# Nox4 (NADPH oxidase 4), Rattus norvegicus

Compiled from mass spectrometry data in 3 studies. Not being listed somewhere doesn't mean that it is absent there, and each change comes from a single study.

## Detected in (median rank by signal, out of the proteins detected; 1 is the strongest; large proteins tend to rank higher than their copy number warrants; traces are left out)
kidney [rank 3400 of 7600 (2 studies, 2800 to 4000)]
glomerulus [rank 3100 of 6200 (1 study)]
kidney tubules [rank 3300 of 5900 (1 study)]